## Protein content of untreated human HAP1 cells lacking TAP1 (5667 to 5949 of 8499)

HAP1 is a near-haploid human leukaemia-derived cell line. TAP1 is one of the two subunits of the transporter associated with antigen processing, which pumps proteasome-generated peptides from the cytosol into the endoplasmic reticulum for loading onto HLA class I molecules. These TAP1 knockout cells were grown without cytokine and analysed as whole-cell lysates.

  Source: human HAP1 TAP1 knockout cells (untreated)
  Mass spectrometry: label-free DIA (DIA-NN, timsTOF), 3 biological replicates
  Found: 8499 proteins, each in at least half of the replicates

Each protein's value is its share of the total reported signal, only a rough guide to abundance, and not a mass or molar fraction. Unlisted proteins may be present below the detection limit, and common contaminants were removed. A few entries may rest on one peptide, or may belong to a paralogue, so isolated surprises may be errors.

Rank	Gene	Accession	Amount (ppm)	Detected in
5667	ATM	Q13315	25	3/3
5668	CAMKK2	Q96RR4	25	3/3
5669	ZNF384	Q8TF68	25	3/3
5670	TAF5L	O75529	25	3/3
5671	ODF2	Q5BJF6	25	3/3
5672	POGK	Q9P215	25	3/3
5673	CRACD	Q6ZU35	25	3/3
5674	SENP1	Q9P0U3	25	3/3
5675	CASC3	O15234	25	3/3
5676	HDAC9	Q9UKV0	25	3/3
5677	TTC39C	Q8N584	25	3/3
5678	TERF2	Q15554	25	3/3
5679	SDF2	Q99470	25	3/3
5680	IP6K1	Q92551	25	3/3
5681	ANKRD27	Q96NW4	25	3/3
5682	CTSL	P07711	25	3/3
5683	FAM193A	P78312	25	3/3
5684	ESCO2	Q56NI9	25	3/3
5685	TOMM40L	Q969M1	25	3/3
5686	MRPL34	Q9BQ48	25	3/3
5687	MT-ND1	P03886	25	3/3
5688	TXNL4B	Q9NX01	25	3/3
5689	APOL2	Q9BQE5	25	3/3
5690	VANGL2	Q9ULK5	25	3/3
5691	CDCA7L	Q96GN5	25	3/3
5692	COMMD5	Q9GZQ3	25	3/3
5693	SDC2	P34741	25	3/3
5694	PPP3CC	P48454	25	3/3
5695	STX10	O60499	25	3/3
5696	ACAD10	Q6JQN1	25	3/3
5697	THEM4	Q5T1C6	25	3/3
5698	ALKBH3	Q96Q83	24	3/3
5699	DMD	P11532	24	3/3
5700	GTPBP6	O43824	24	3/3
5701	SYT2	Q8N9I0	24	3/3
5702	ZCCHC17	Q9NP64	24	3/3
5703	MALT1	Q9UDY8	24	3/3
5704	MEX3C	Q5U5Q3	24	3/3
5705	PPFIA2	O75334	24	3/3
5706	METTL21A	Q8WXB1	24	3/3
5707	NDUFAF5	Q5TEU4	24	3/3
5708	CCDC106	Q9BWC9	24	3/3
5709	GYG2	O15488	24	3/3
5710	BLOC1S1	P78537	24	3/3
5711	TIMM17A	Q99595	24	3/3
5712	HDAC7	Q8WUI4	24	3/3
5713	RC3H2	Q9HBD1	24	3/3
5714	MTMR3	Q13615	24	3/3
5715	CENPU	Q71F23	24	3/3
5716	EEPD1	Q7L9B9	24	3/3
5717	DAAM1	Q9Y4D1	24	3/3
5718	WWC2	Q6AWC2	24	3/3
5719	MAP2	P11137	24	3/3
5720	TMEM35A	Q53FP2	24	3/3
5721	ARHGEF40	Q8TER5	24	3/3
5722	TMEM35B	Q8NCS4	24	3/3
5723	BIN3	Q9NQY0	24	3/3
5724	ATPAF2	Q8N5M1	24	3/3
5725	COQ3	Q9NZJ6	24	3/3
5726	MCRS1	Q96EZ8	24	3/3
5727	SNTA1	Q13424	24	3/3
5728	TMEM181	Q9P2C4	24	3/3
5729	IREB2	P48200	24	3/3
5730	GBP4	Q96PP9	24	2/3
5731	COL18A1	P39060	24	3/3
5732	EP400P1	Q6ZTU2	24	3/3
5733	LDLR	P01130	24	3/3
5734	PEX19	P40855	24	3/3
5735	BRSK2	Q8IWQ3	24	3/3
5736	ZFYVE21	Q9BQ24	24	3/3
5737	JRKL	Q9Y4A0	24	3/3
5738	TOP3B	O95985	24	3/3
5739	PRKX	P51817	24	3/3
5740	MRPL28	Q13084	24	3/3
5741	ELP5	Q8TE02	24	3/3
5742	MTM1	Q13496	24	3/3
5743	MIA2	Q96PC5	24	3/3
5744	POT1	Q9NUX5	24	3/3
5745	CCDC14	Q49A88	24	3/3
5746	MEIS1	O00470	24	3/3
5747	MTBP	Q96DY7	24	3/3
5748	MFGE8	Q08431	24	3/3
5749	MED28	Q9H204	24	3/3
5750	HPS5	Q9UPZ3	24	3/3
5751	NBEAL1	Q6ZS30	24	3/3
5752	INPP5F	Q9Y2H2	24	3/3
5753	FUT8	Q9BYC5	24	3/3
5754	COMMD2	Q86X83	24	3/3
5755	CTIF	O43310	24	3/3
5756	TYK2	P29597	24	3/3
5757	CBX4	O00257	24	3/3
5758	VPS26C	O14972	24	3/3
5759	TARBP1	Q13395	24	3/3
5760	SNRNP48	Q6IEG0	24	3/3
5761	HAUS7	Q99871	24	3/3
5762	SLC12A7	Q9Y666	24	3/3
5763	ITPKA	P23677	24	3/3
5764	GLI2	P10070	24	3/3
5765	MMS22L	Q6ZRQ5	24	3/3
5766	DHRS1	Q96LJ7	24	3/3
5767	MORC2	Q9Y6X9	24	3/3
5768	OSBPL10	Q9BXB5	24	3/3
5769	MGRN1	O60291	24	3/3
5770	DZIP3	Q86Y13	24	3/3
5771	LPP	Q93052	24	3/3
5772	PLCG2	P16885	24	3/3
5773	SGO2	Q562F6	24	3/3
5774	NANP	Q8TBE9	24	3/3
5775	ZNF507	Q8TCN5	24	3/3
5776	MRPS21	P82921	24	3/3
5777	GALT	P07902	24	3/3
5778	TTI2	Q6NXR4	24	3/3
5779	BAD	Q92934	24	3/3
5780	SUOX	P51687	24	3/3
5781	MED13	Q9UHV7	24	3/3
5782	CENPI	Q92674	24	3/3
5783	SLC27A1	Q6PCB7	24	3/3
5784	CROCC	Q5TZA2	24	3/3
5785	MYL6B	P14649	24	3/3
5786	FZD2	Q14332	24	3/3
5787	SEMA6A	Q9H2E6	24	3/3
5788	ELP4	Q96EB1	24	3/3
5789	ARFGEF3	Q5TH69	24	3/3
5790	PRKAB1	Q9Y478	24	3/3
5791	SYNRG	Q9UMZ2	24	3/3
5792	TAOK3	Q9H2K8	23	3/3
5793	ASPM	Q8IZT6	23	3/3
5794	DDX11L8	A8MPP1	23	3/3
5795	CDKN2C	P42773	23	3/3
5796	PLD2	O14939	23	3/3
5797	MYO1D	O94832	23	3/3
5798	ZRANB1	Q9UGI0	23	3/3
5799	CHMP4C	Q96CF2	23	3/3
5800	EVI5	O60447	23	3/3
5801	PKNOX1	P55347	23	3/3
5802	NUMBL	Q9Y6R0	23	3/3
5803	FBXL19	Q6PCT2	23	3/3
5804	ZMAT2	Q96NC0	23	3/3
5805	NOTCH1	P46531	23	3/3
5806	ABHD17B	Q5VST6	23	3/3
5807	TRAPPC10	P48553	23	3/3
5808	SERINC3	Q13530	23	3/3
5809	SENP5	Q96HI0	23	3/3
5810	STK10	O94804	23	3/3
5811	EPM2AIP1	Q7L775	23	3/3
5812	IFT56	A0AVF1	23	3/3
5813	SORL1	Q92673	23	3/3
5814	ZNHIT3	Q15649	23	3/3
5815	KDM5B	Q9UGL1	23	3/3
5816	ARRB1	P49407	23	3/3
5817	ZFP91	Q96JP5	23	3/3
5818	WDR24	Q96S15	23	3/3
5819	THAP12	O43422	23	3/3
5820	HMG20B	Q9P0W2	23	3/3
5821	DIP2C	Q9Y2E4	23	3/3
5822	SLC35E1	Q96K37	23	3/3
5823	POU2F1	P14859	23	3/3
5824	DONSON	Q9NYP3	23	3/3
5825	FAM98C	Q17RN3	23	3/3
5826	NT5C1A	Q9BXI3	23	3/3
5827	GPATCH1	Q9BRR8	23	3/3
5828	LNX2	Q8N448	23	3/3
5829	THOC7	Q6I9Y2	23	3/3
5830	REPIN1	Q9BWE0	23	3/3
5831	METTL17	Q9H7H0	23	3/3
5832	ZFYVE1	Q9HBF4	23	3/3
5833	SYF2	O95926	23	3/3
5834	CA8	P35219	23	3/3
5835	MSH4	O15457	23	2/3
5836	RXRA	P19793	23	3/3
5837	DTX3L	Q8TDB6	23	3/3
5838	NFAT5	O94916	23	3/3
5839	DCAF4	Q8WV16	23	3/3
5840	KIAA1217	Q5T5P2	23	3/3
5841	TOR1B	O14657	23	3/3
5842	SF3B4	Q15427	23	3/3
5843	DNA2	P51530	23	3/3
5844	CHPF	Q8IZ52	23	3/3
5845	FCHO2	Q0JRZ9	23	3/3
5846	FMNL2	Q96PY5	23	3/3
5847	MKNK1	Q9BUB5	23	3/3
5848	CLK2	P49760	23	3/3
5849	RPUSD1	Q9UJJ7	23	3/3
5850	GULP1	Q9UBP9	23	3/3
5851	YY2	O15391	23	3/3
5852	FAM168B	A1KXE4	23	3/3
5853	MAGED4	Q96JG8	23	3/3
5854	ZNF800	Q2TB10	23	3/3
5855	FAM177A1	Q8N128	23	3/3
5856	NTAQ1	Q96HA8	23	3/3
5857	SMIM12	Q96EX1	23	2/3
5858	LETMD1	Q6P1Q0	23	3/3
5859	PRMT6	Q96LA8	23	3/3
5860	TNRC6A	Q8NDV7	23	3/3
5861	NCOA3	Q9Y6Q9	23	3/3
5862	KBTBD8	Q8NFY9	23	3/3
5863	ABCA3	Q99758	23	3/3
5864	SLC6A6	P31641	23	3/3
5865	RUFY2	Q8WXA3	23	3/3
5866	BECN1	Q14457	23	3/3
5867	ALG13	Q9NP73	23	3/3
5868	KSR1	Q8IVT5	23	3/3
5869	DVL1	O14640	23	3/3
5870	UBTD2	Q8WUN7	23	3/3
5871	RBSN	Q9H1K0	23	3/3
5872	KIAA1671	Q9BY89	23	3/3
5873	HEATR6	Q6AI08	23	3/3
5874	PAN3	Q58A45	23	3/3
5875	ERCC4	Q92889	23	3/3
5876	RLF	Q13129	23	3/3
5877	CGN	Q9P2M7	23	3/3
5878	WDR47	O94967	23	3/3
5879	CIP2A	Q8TCG1	23	3/3
5880	PLEKHA2	Q9HB19	23	3/3
5881	MRTFB	Q9ULH7	23	3/3
5882	EEF1AKMT2	Q5JPI9	23	3/3
5883	CEP350	Q5VT06	23	3/3
5884	ATG13	O75143	23	3/3
5885	ACD	Q96AP0	23	3/3
5886	SLAIN1	Q8ND83	23	3/3
5887	LIN9	Q5TKA1	23	3/3
5888	ABCA2	Q9BZC7	23	3/3
5889	NFX1	Q12986	23	3/3
5890	SMYD4	Q8IYR2	23	3/3
5891	ENGASE	Q8NFI3	23	3/3
5892	CLDN3	O15551	23	3/3
5893	DAB2	P98082	23	3/3
5894	PLAAT3	P53816	23	3/3
5895	HIPK2	Q9H2X6	23	3/3
5896	BMI1	P35226	23	3/3
5897	YIF1B	Q5BJH7	23	3/3
5898	MAP9	Q49MG5	23	3/3
5899	RAB3IL1	Q8TBN0	23	3/3
5900	PEAK1	Q9H792	23	3/3
5901	IFT81	Q8WYA0	23	3/3
5902	RNF220	Q5VTB9	23	3/3
5903	MAF1	Q9H063	23	3/3
5904	GCH1	P30793	23	3/3
5905	PIEZO1	Q92508	23	3/3
5906	TMEM177	Q53S58	23	3/3
5907	RABGAP1L	B7ZAP0	23	3/3
5908	SLC43A2	Q8N370	23	3/3
5909	SLC49A4	Q96SL1	22	3/3
5910	CHMP6	Q96FZ7	22	3/3
5911	NUDT2	P50583	22	3/3
5912	CSNK1G1	Q9HCP0	22	3/3
5913	SMARCA2	P51531	22	3/3
5914	CCNT2	O60583	22	3/3
5915	ASAP1	Q9ULH1	22	3/3
5916	DENND1A	Q8TEH3	22	3/3
5917	NFKBIB	Q15653	22	3/3
5918	ZNF639	Q9UID6	22	3/3
5919	GGNBP2	Q9H3C7	22	3/3
5920	MINDY3	Q9H8M7	22	3/3
5921	LAMTOR5	O43504	22	3/3
5922	NIBAN1	Q9BZQ8	22	3/3
5923	RASAL2	Q9UJF2	22	3/3
5924	SATB2	Q9UPW6	22	3/3
5925	CFAP157	Q5JU67	22	2/3
5926	DCAF15	Q66K64	22	3/3
5927	PIK3C2B	O00750	22	3/3
5928	DENND6A	Q8IWF6	22	3/3
5929	RETREG1	Q9H6L5	22	3/3
5930	IPO13	O94829	22	3/3
5931	MAPK8	P45983	22	3/3
5932	B4GALT4	O60513	22	2/3
5933	ARID3A	Q99856	22	3/3
5934	RHOF	Q9HBH0	22	3/3
5935	LRCH1	Q9Y2L9	22	3/3
5936	FADD	Q13158	22	3/3
5937	DSC2	Q02487	22	3/3
5938	AGPAT2	O15120	22	3/3
5939	FGFR1OP2	Q9NVK5	22	3/3
5940	FBXW8	Q8N3Y1	22	3/3
5941	PPP3R1	P63098	22	3/3
5942	SMPD1	P17405	22	3/3
5943	PPP4R4	Q6NUP7	22	3/3
5944	MED26	O95402	22	3/3
5945	NSUN7	Q8NE18	22	3/3
5946	TOM1L2	Q6ZVM7	22	3/3
5947	MFSD3	Q96ES6	22	3/3
5948	HERC3	Q15034	22	2/3
5949	DNAJC5	Q9H3Z4	22	3/3